## Mouse liver proteome at 4 weeks versus 1 week after birth [1-419 of 1258]

Whole livers were taken from male and female C57BL/6J mice at one and four weeks after birth, after perfusion with saline to clear blood, and their proteins were measured by data-independent acquisition mass spectrometry. The first postnatal weeks span the switch from milk to solid food and the end of blood-cell production in the liver, which in mice continues for a short time after birth. Each age group mixes both sexes, and some liver proteins, such as the major urinary proteins, rise sharply with puberty in males.

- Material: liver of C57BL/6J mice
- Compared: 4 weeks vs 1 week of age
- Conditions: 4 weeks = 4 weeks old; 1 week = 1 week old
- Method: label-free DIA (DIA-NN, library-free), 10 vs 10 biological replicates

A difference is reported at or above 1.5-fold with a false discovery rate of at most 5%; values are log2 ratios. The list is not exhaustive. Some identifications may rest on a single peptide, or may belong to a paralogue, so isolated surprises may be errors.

Of 6643 proteins compared, 653 were higher and 605 lower in “4 weeks” than in “1 week”.

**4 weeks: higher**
Aldh1a1: +7.0, 10/10 agree, q=2e-08; Cyp2c29: +7.0, 10/10 agree, q=8e-05; Gpt: +6.6, 10/10 agree, q=4e-09; Prodh: +6.4, 10/10 agree, q=6e-07; Clip2: +4.9, 10/10 agree, q=4e-06; Aldh1a7: +4.9, 10/10 agree, q=4e-07; Fmo3: +4.7, 10/10 agree, q=3e-06; Cyp2a5: +4.7, 10/10 agree, q=3e-06.
Inmt: +4.3, 10/10 agree, q=4e-07; Gpt2: +4.3, 10/10 agree, q=2e-07; Cyp2a4: +4.3, 10/10 agree, q=3e-05; Ces1f: +4.3, 10/10 agree, q=1e-06; Gstm3: +4.2, 10/10 agree, q=1e-07; Gck: +4.1, 10/10 agree, q=7e-07; Me1: +4.1, 10/10 agree, q=3e-08; Cyp2f2: +4.0, 10/10 agree, q=9e-07.
Oat: +4.0, 10/10 agree, q=4e-07; Carmil1: +3.9, 4/4 agree, q=0.001; Slco1a6: +3.9, 8/8 agree, q=0.002; Mug1: +3.9, 10/10 agree, q=5e-08; Acss2: +3.9, 10/10 agree, q=4e-07; Serpina3k: +3.9, 10/10 agree, q=6e-06; Cyp2c54: +3.8, 10/10 agree, q=5e-06; Aacs: +3.8, 10/10 agree, q=2e-06.
Fasn: +3.7, 10/10 agree, q=4e-08; Ldhd: +3.6, 10/10 agree, q=2e-07; Ca3: +3.6, 10/10 agree, q=1e-07; Zeb2: +3.4, 5/5 agree, q=0.005; Cyp27a1: +3.4, 10/10 agree, q=1e-05; Nudt7: +3.3, 10/10 agree, q=2e-07; Csrp3: +3.3, 10/10 agree, q=5e-05; Ugt2a3: +3.3, 10/10 agree, q=5e-07.
Gda: +3.2, 10/10 agree, q=2e-05; Hal: +3.1, 10/10 agree, q=8e-08; Ugdh: +3.1, 10/10 agree, q=4e-08; Ugt1a9: +3.1, 10/10 agree, q=0.003; Alas1: +3.1, 10/10 agree, q=0.0004; Ces1: +3.0, 10/10 agree, q=4e-07; Baat: +3.0, 10/10 agree, q=3e-06; Ido2: +2.9, 10/10 agree, q=9e-07.
Sult2a8: +2.9, 10/10 agree, q=3e-06; Dglucy: +2.9, 10/10 agree, q=3e-06; Gstm1: +2.9, 10/10 agree, q=1e-07; Dcst1: +2.9, 10/10 agree, q=0.01; Slco1a4: +2.9, 10/10 agree, q=0.005; Nat8f2: +2.9, 10/10 agree, q=0.008; Prkar2b: +2.9, 8/8 agree, q=0.01; Gsta2: +2.9, 10/10 agree, q=0.002.
Alox12: +2.9, 2/2 agree, q=0.01; Sfxn5: +2.8, 10/10 agree, q=9e-05; Acacb: +2.8, 10/10 agree, q=0.0002; C4bpa: +2.8, 10/10 agree, q=0.003; Vmn2r86: +2.8, 10/10 agree, q=4e-06; Gnmt: +2.8, 10/10 agree, q=4e-07; Khk: +2.8, 10/10 agree, q=4e-07; Gstm2: +2.7, 10/10 agree, q=2e-07.
Cfap65: +2.7, 10/10 agree, q=0.0002; Adh1: +2.7, 10/10 agree, q=5e-06; Srr: +2.7, 10/10 agree, q=4e-05; Aspg: +2.7, 10/10 agree, q=1e-07; Ces3a: +2.6, 10/10 agree, q=6e-05; Gstt3: +2.6, 10/10 agree, q=5e-05; Sds: +2.6, 10/10 agree, q=6e-06; Tdo2: +2.6, 10/10 agree, q=4e-07.
Klhl5: +2.6, 10/10 agree, q=0.0003; Ass1: +2.6, 10/10 agree, q=7e-06; Nat8f1: +2.6, 10/10 agree, q=3e-06; Slco1a1: +2.5, 10/10 agree, q=0.01; Cyp1a2: +2.5, 10/10 agree, q=6e-07; Cyp2c40: +2.5, 10/10 agree, q=0.006; Slc22a1: +2.5, 10/10 agree, q=3e-06; Cyp2c69: +2.5, 10/10 agree, q=6e-05.
Ddc: +2.5, 10/10 agree, q=6e-06; Cyp2c50: +2.4, 10/10 agree, q=6e-06; Slc25a45: +2.4, 10/10 agree, q=0.001; Xdh: +2.4, 10/10 agree, q=7e-08; Ca5a: +2.4, 10/10 agree, q=4e-07; Cyp2c66: +2.3, 7/7 agree, q=0.02; Acsm5: +2.3, 10/10 agree, q=2e-07; Hspa1a: +2.3, 10/10 agree, q=2e-05.
Etnk2: +2.3, 10/10 agree, q=1e-05; Rgl3: +2.2, 10/10 agree, q=0.02; Uqcc3: +2.2, 10/10 agree, q=2e-05; Pls3: +2.2, 10/10 agree, q=4e-07; Itgam: +2.2, 2/2 agree, q=0.01; Ptk7: +2.2, 3/3 agree, q=0.04; Mmrn1: +2.2, 8/8 agree, q=0.02; Glyat: +2.2, 10/10 agree, q=1e-05.
Cyp7a1: +2.1, 10/10 agree, q=0.0003; Lhpp: +2.1, 10/10 agree, q=8e-06; Slc46a3: +2.1, 10/10 agree, q=0.005; Ndufaf4: +2.1, 10/10 agree, q=1e-06; Acly: +2.1, 10/10 agree, q=6e-07; Gstk1: +2.1, 10/10 agree, q=3e-06; Cyp2c67: +2.0, 10/10 agree, q=0.0009; Nsmce3: +2.0, 2/2 agree, q=0.04.
Gpx1: +2.0, 10/10 agree, q=1e-07; Slc22a19: +2.0, 10/10 agree, q=0.0001; Slc38a3: +2.0, 10/10 agree, q=0.0006; Abcc1: +2.0, 7/7 agree, q=0.002; Gsta3: +2.0, 10/10 agree, q=4e-07; Apoc3: +2.0, 10/10 agree, q=0.0002; Pmf1: +2.0, 3/3 agree, q=0.01; Fdps: +2.0, 10/10 agree, q=7e-06.
Cyp4f3: +2.0, 10/10 agree, q=6e-05; Arg1: +2.0, 10/10 agree, q=2e-06; Cps1: +2.0, 10/10 agree, q=4e-07; Parpbp: +2.0, 10/10 agree, q=5e-06; Atp11c: +2.0, 10/10 agree, q=7e-07; Slc17a3: +2.0, 10/10 agree, q=0.03; Lactb2: +2.0, 10/10 agree, q=1e-06; Zbtb20: +1.9, 10/10 agree, q=0.0006.
Gfra2: +1.9, 6/6 agree, q=0.003; Fdx1: +1.9, 10/10 agree, q=2e-05; Ahcy: +1.9, 10/10 agree, q=3e-06; Oplah: +1.9, 10/10 agree, q=1e-07; Cyp2c70: +1.9, 10/10 agree, q=9e-06; Mocos: +1.9, 10/10 agree, q=3e-06; Fmo5: +1.9, 10/10 agree, q=3e-05; Obsl1: +1.9, 2/2 agree, q=0.03.
Aldh1l1: +1.9, 10/10 agree, q=2e-07; Agl: +1.9, 10/10 agree, q=3e-05; Akr1c19: +1.9, 10/10 agree, q=7e-05; Slc35a3: +1.8, 7/7 agree, q=0.04; Arhgef28: +1.8, 10/10 agree, q=0.003; Gls2: +1.8, 9/10 agree, q=0.04; C8b: +1.8, 10/10 agree, q=2e-05; Ttc39c: +1.8, 10/10 agree, q=2e-05.
Macrod1: +1.8, 10/10 agree, q=4e-06; Cyp3a11: +1.8, 10/10 agree, q=5e-05; Prkaa2: +1.8, 10/10 agree, q=0.01; Chchd10: +1.8, 10/10 agree, q=0.003; Haao: +1.8, 10/10 agree, q=1e-07; Pygl: +1.8, 10/10 agree, q=4e-05; Kmo: +1.8, 10/10 agree, q=4e-07; Mfge8: +1.8, 3/3 agree, q=0.04.
Echdc1: +1.7, 10/10 agree, q=5e-06; Letm1: +1.7, 10/10 agree, q=4e-06; Pbld2: +1.7, 10/10 agree, q=1e-07; Mvd: +1.7, 10/10 agree, q=5e-05; Ugt2b36: +1.7, 10/10 agree, q=0.0009; Pmvk: +1.7, 10/10 agree, q=0.0004; Gbe1: +1.7, 10/10 agree, q=3e-07; Tat: +1.7, 10/10 agree, q=0.004.
Aldh2: +1.7, 10/10 agree, q=7e-08; Cyp4f14: +1.7, 10/10 agree, q=0.0003; Coq8a: +1.7, 10/10 agree, q=4e-07; Cyb5b: +1.7, 10/10 agree, q=5e-07; Slc10a1: +1.7, 10/10 agree, q=0.0003; Tlcd2: +1.6, 10/10 agree, q=0.01; Cyp4v2: +1.6, 10/10 agree, q=6e-06; Egfr: +1.6, 10/10 agree, q=3e-05.
Asl: +1.6, 10/10 agree, q=2e-05; Nags: +1.6, 10/10 agree, q=8e-05; Acaca: +1.6, 10/10 agree, q=3e-05; Pnkd: +1.6, 10/10 agree, q=0.01; Ces2g: +1.6, 10/10 agree, q=0.0004; Hpgd: +1.6, 10/10 agree, q=3e-06; Slc25a21: +1.6, 10/10 agree, q=0.005; Nqo1: +1.6, 10/10 agree, q=0.001.
Idi1: +1.6, 10/10 agree, q=0.0007; Gm884: +1.6, 10/10 agree, q=0.0004; Acsf2: +1.6, 10/10 agree, q=9e-07; Ca14: +1.6, 10/10 agree, q=8e-06; Ethe1: +1.6, 10/10 agree, q=1e-05; Pdp2: +1.5, 10/10 agree, q=0.003; Gstm6: +1.5, 10/10 agree, q=5e-06; Hpd: +1.5, 10/10 agree, q=9e-06.
Qdpr: +1.5, 10/10 agree, q=1e-06; Znrf1: +1.5, 10/10 agree, q=0.0005; Snta1: +1.5, 10/10 agree, q=2e-05; S100a1: +1.5, 10/10 agree, q=0.006; Abat: +1.5, 10/10 agree, q=6e-05; Acbd5: +1.5, 10/10 agree, q=3e-06; Acat3: +1.5, 10/10 agree, q=1e-05; Hdhd3: +1.5, 10/10 agree, q=7e-05.
Glul: +1.5, 10/10 agree, q=1e-05; Dcaf11: +1.5, 10/10 agree, q=0.003; Shpk: +1.5, 10/10 agree, q=5e-07.

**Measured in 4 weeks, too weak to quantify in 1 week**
Mup2: 10/10 replicates; Mup17: 10/10 replicates; Ugt1a5: 10/10 replicates; Mup3: 10/10 replicates; Slc22a28: 10/10 replicates; Serpina5: 10/10 replicates; Adh4: 10/10 replicates; Hnmt: 10/10 replicates; Nnmt: 10/10 replicates; Upp2: 10/10 replicates.
Mug2: 10/10 replicates; Hopx: 8/10 replicates; Cyp17a1: 10/10 replicates; Mup20: 9/10 replicates; Orm1: 10/10 replicates; Slco2b1: 10/10 replicates; Slc25a44: 10/10 replicates; Fn3k: 10/10 replicates; Mup21: 9/10 replicates; Bdh2: 10/10 replicates.
Ces1b: 10/10 replicates.

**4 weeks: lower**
Acsm2: -7.8, 5/5 agree, q=0.0002; Mme: -6.7, 3/3 agree, q=0.006; Psat1: -4.4, 9/9 agree, q=5e-06; Phgdh: -4.4, 4/4 agree, q=0.0001; Akr1b7: -4.3, 10/10 agree, q=9e-07; Ngp: -3.8, 10/10 agree, q=1e-06; Fabp5: -3.8, 10/10 agree, q=2e-05; Grb10: -3.6, 6/6 agree, q=0.0002; Igfbp2: -3.5, 10/10 agree, q=5e-06; Asns: -3.5, 9/9 agree, q=2e-06; Mpo: -3.4, 5/5 agree, q=0.0006; Il1rn: -3.3, 7/8 agree, q=0.003; Ltf: -3.3, 9/9 agree, q=4e-06; Camp: -3.2, 4/4 agree, q=0.002; Akr1c18: -3.0, 10/10 agree, q=1e-05; S100a9: -2.9, 10/10 agree, q=6e-05; Gstp3: -2.8, 10/10 agree, q=3e-06; Tstd1: -2.7, 10/10 agree, q=3e-06; Slc1a2: -2.7, 10/10 agree, q=0.0003; S100a8: -2.6, 10/10 agree, q=3e-05; Hsd3b1: -2.6, 6/6 agree, q=0.0009.
Ear1: -2.5, 6/6 agree, q=0.004; Abhd2: -2.5, 10/10 agree, q=0.0004; Ly6c2: -2.5, 2/2 agree, q=0.01; Slc1a4: -2.4, 7/7 agree, q=0.002; Lox: -2.4, 2/2 agree, q=0.002; Cyp3a16: -2.4, 4/4 agree, q=0.02; Thbs1: -2.4, 10/10 agree, q=2e-05; Lcn2: -2.4, 4/4 agree, q=0.003; Hmox1: -2.4, 10/10 agree, q=2e-06; H1-1: -2.3, 10/10 agree, q=0.04; Ighg2c: -2.3, 10/10 agree, q=5e-05; Tmem164: -2.3, 2/2 agree, q=0.04; Slc25a4: -2.2, 10/10 agree, q=0.0001; Mthfd1l: -2.2, 10/10 agree, q=4e-05; Lamb1: -2.2, 6/6 agree, q=2e-05; Tsc22d1: -2.2, 10/10 agree, q=0.0002; Slc4a1: -2.1, 9/10 agree, q=0.03; Top2a: -2.1, 6/7 agree, q=0.04; Lig1: -2.1, 6/6 agree, q=0.0006; Fkbp10: -2.1, 5/5 agree, q=0.0007; Hmgb2: -2.1, 10/10 agree, q=0.0002.
Mcm7: -2.1, 10/10 agree, q=3e-06; Anxa1: -2.0, 10/10 agree, q=9e-06; Mcm6: -2.0, 10/10 agree, q=6e-06; Mcm2: -2.0, 10/10 agree, q=2e-05; Gpx7: -2.0, 10/10 agree, q=2e-05; Ear2: -2.0, 10/10 agree, q=0.0006; Prim1: -1.9, 2/2 agree, q=0.01; Apoa4: -1.9, 10/10 agree, q=0.0003; Mcm4: -1.9, 10/10 agree, q=5e-06; Abcd2: -1.9, 10/10 agree, q=0.0002; Mcm5: -1.9, 10/10 agree, q=3e-05; Mt2: -1.9, 10/10 agree, q=0.02; Mt1: -1.9, 10/10 agree, q=0.009; Rbm3: -1.9, 10/10 agree, q=0.0002; Soat1: -1.8, 6/6 agree, q=0.02; Itih3: -1.8, 10/10 agree, q=0.0004; Igf2bp3: -1.8, 10/10 agree, q=3e-06; Ear6: -1.8, 9/10 agree, q=0.004; Ahsg: -1.8, 10/10 agree, q=0.0002; Prg2: -1.8, 9/9 agree, q=0.0009; Sult1c2: -1.8, 10/10 agree, q=2e-05.
Alox5ap: -1.8, 2/2 agree, q=0.04; Ighg2b: -1.8, 7/7 agree, q=0.0006; Trim41: -1.8, 3/3 agree, q=0.03; Rac2: -1.8, 10/10 agree, q=0.001; Lamc1: -1.8, 10/10 agree, q=0.0001; Fkbp11: -1.7, 10/10 agree, q=2e-05; Rhoc: -1.7, 10/10 agree, q=3e-06; Chil3: -1.7, 10/10 agree, q=0.003; Epx: -1.7, 9/9 agree, q=0.006; Cbll1: -1.7, 2/2 agree, q=0.005; Isyna1: -1.7, 10/10 agree, q=8e-05; Itih2: -1.7, 10/10 agree, q=6e-06; Ctsk: -1.7, 6/6 agree, q=0.002; Vnn3: -1.7, 10/10 agree, q=4e-06; Fndc3b: -1.7, 10/10 agree, q=1e-05; Ldhb: -1.7, 10/10 agree, q=2e-05; Fmod: -1.7, 4/4 agree, q=0.02; Marco: -1.7, 9/9 agree, q=0.003; Glipr2: -1.7, 8/8 agree, q=8e-05; Fn1: -1.7, 10/10 agree, q=3e-06; Marcks: -1.7, 10/10 agree, q=0.0002.
Mcm3: -1.7, 10/10 agree, q=8e-06; Ctps2: -1.7, 10/10 agree, q=9e-06; Agt: -1.6, 10/10 agree, q=0.0001; Sort1: -1.6, 4/4 agree, q=0.005; Postn: -1.6, 8/8 agree, q=0.002; Pf4: -1.6, 9/9 agree, q=0.004; Cdk1: -1.6, 7/7 agree, q=0.002; Vcam1: -1.6, 10/10 agree, q=0.0002; Dipk2a: -1.6, 10/10 agree, q=2e-05; Anapc4: -1.6, 2/2 agree, q=0.02; Ppic: -1.6, 10/10 agree, q=2e-05; Crtap: -1.6, 2/2 agree, q=0.004; Dqx1: -1.6, 6/6 agree, q=0.0005; Ncf2: -1.6, 7/7 agree, q=0.001; Renbp: -1.6, 10/10 agree, q=2e-05; Cst6: -1.6, 4/4 agree, q=0.04; Gmfg: -1.6, 6/6 agree, q=0.009; Galk1: -1.6, 10/10 agree, q=1e-06; Kif2c: -1.6, 3/3 agree, q=0.03; Plin2: -1.6, 10/10 agree, q=0.001; Retnlg: -1.6, 9/9 agree, q=0.0006.
Fbln1: -1.6, 10/10 agree, q=0.001; Stmn1: -1.6, 10/10 agree, q=0.0007; Lsp1: -1.5, 10/10 agree, q=0.0006; Psph: -1.5, 9/9 agree, q=2e-05; Dnmt1: -1.5, 10/10 agree, q=0.0001; Lcp2: -1.5, 3/3 agree, q=0.008; Ppbp: -1.5, 10/10 agree, q=0.0002; Igf2r: -1.5, 10/10 agree, q=9e-07; Bmal2: -1.5, 4/4 agree, q=0.03; Trip6: -1.5, 7/7 agree, q=0.02; Pla2r1: -1.5, 10/10 agree, q=0.0003; Anxa2: -1.5, 10/10 agree, q=3e-05; Lyz2: -1.5, 7/7 agree, q=0.009; Nenf: -1.5, 10/10 agree, q=0.001; Sirpa: -1.4, 10/10 agree, q=0.0003; Fermt3: -1.4, 10/10 agree, q=2e-05; Fen1: -1.4, 10/10 agree, q=0.0003; Hao2: -1.4, 10/10 agree, q=0.0006; S100a11: -1.4, 10/10 agree, q=0.0001; Niban1: -1.4, 10/10 agree, q=3e-05; Coro1a: -1.4, 10/10 agree, q=0.0004.
Apcs: -1.4, 10/10 agree, q=0.05; Med1: -1.4, 5/5 agree, q=0.02; Dynll1: -1.4, 10/10 agree, q=0.0006; Rcn3: -1.4, 10/10 agree, q=0.0003; Nid1: -1.4, 7/8 agree, q=0.03; Ctbs: -1.4, 8/8 agree, q=0.0005; Ano10: -1.4, 10/10 agree, q=0.0001; Cirbp: -1.4, 10/10 agree, q=0.001; Rsf1: -1.4, 3/3 agree, q=0.01; Fhl2: -1.4, 4/4 agree, q=0.04; Tyms: -1.4, 8/9 agree, q=0.003; Pgm3: -1.4, 10/10 agree, q=9e-07; Gpc6: -1.4, 4/4 agree, q=0.03; Minpp1: -1.4, 9/9 agree, q=0.006; Fhl3: -1.4, 9/9 agree, q=0.0002; Hao1: -1.4, 10/10 agree, q=1e-05; Pls1: -1.3, 10/10 agree, q=2e-05; Vim: -1.3, 10/10 agree, q=7e-05; Tf: -1.3, 10/10 agree, q=2e-05; Ephb1: -1.3, 9/9 agree, q=0.02; Rbfox2: -1.3, 4/4 agree, q=0.01.
Uap1l1: -1.3, 10/10 agree, q=4e-05; Suz12: -1.3, 6/6 agree, q=0.03; Ppp4r3b: -1.3, 4/4 agree, q=0.03; Tymp: -1.3, 9/9 agree, q=0.02; Col14a1: -1.3, 10/10 agree, q=1e-05; Ckap4: -1.3, 10/10 agree, q=0.0005; Bcat2: -1.3, 8/8 agree, q=0.004; Hsd17b13: -1.3, 10/10 agree, q=0.0004; Ca2: -1.3, 10/10 agree, q=6e-06; Gng2: -1.3, 9/9 agree, q=0.05; Arhgef2: -1.3, 5/5 agree, q=0.002; Cd9: -1.3, 9/9 agree, q=0.007; Rnf2: -1.3, 7/7 agree, q=0.002; Ankrd44: -1.3, 7/7 agree, q=0.02; Pafah1b3: -1.3, 10/10 agree, q=0.0006; Stmn2: -1.3, 6/6 agree, q=0.03; Cpd: -1.3, 9/9 agree, q=0.009; Tbp: -1.3, 7/7 agree, q=0.03; Stab2: -1.3, 10/10 agree, q=2e-06; Pold2: -1.3, 10/10 agree, q=0.0006; Pdcd5: -1.3, 10/10 agree, q=0.002.
Hat1: -1.3, 9/10 agree, q=0.04; Slc40a1: -1.3, 5/5 agree, q=0.01; Akr1b10: -1.3, 10/10 agree, q=0.008; Fam76b: -1.2, 6/6 agree, q=0.01; Prcp: -1.2, 10/10 agree, q=0.007; Tpst1: -1.2, 6/6 agree, q=0.004; Trim28: -1.2, 10/10 agree, q=3e-06; Golm1: -1.2, 4/4 agree, q=0.01; Tuba8: -1.2, 8/8 agree, q=0.03; Hbb-bs: -1.2, 10/10 agree, q=0.0009.

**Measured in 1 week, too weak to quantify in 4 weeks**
Stfa1: 10/10 replicates; Cstdc4: 10/10 replicates; Igf2: 10/10 replicates; Cstdc5: 10/10 replicates; Acss1: 10/10 replicates; S100g: 10/10 replicates; Prtn3: 9/10 replicates; H2bc26/H2bu2: 8/10 replicates; Mest: 10/10 replicates; Tceal5: 10/10 replicates; Cpt1b: 10/10 replicates; Stfa3: 10/10 replicates; Stk26: 10/10 replicates; Cd63: 9/10 replicates; Cdkn1c: 10/10 replicates; Npnt: 10/10 replicates; Igf2bp1: 10/10 replicates; Hkdc1: 10/10 replicates; Flvcr2: 8/10 replicates.
Paox: 10/10 replicates; Ube2c: 9/10 replicates; Pdk4: 10/10 replicates; Snca: 8/10 replicates; Csta2: 10/10 replicates; Sms: 9/10 replicates; Tes: 10/10 replicates; Hapln1: 10/10 replicates; Unc119: 10/10 replicates; Hemgn: 9/10 replicates; Arsg: 8/10 replicates; Olfm4: 10/10 replicates; Trip13: 9/10 replicates; Plgrkt: 9/10 replicates; Clic5: 10/10 replicates; Nexn: 10/10 replicates; Exoc3l4: 8/10 replicates; Spp2: 10/10 replicates; Myo1g: 8/10 replicates.
Trpm4: 9/10 replicates; Col5a1: 8/10 replicates; Tmem165: 9/10 replicates.

Proteins higher at four weeks include drug- and steroid-metabolising cytochromes P450 (Cyp2c29, Cyp2a5, Cyp2f2), glucokinase and the lipogenic enzymes Fasn, Me1 and Acss2, consistent with an adult, carbohydrate-fed liver. Major urinary proteins were detected only at four weeks. Lower at four weeks are neutrophil proteins (Mpo, Ngp, Ltf, Camp, S100a8, S100a9), which fits the waning of liver haematopoiesis, and the fetal growth markers Igf2 and Mest were detected only at one week.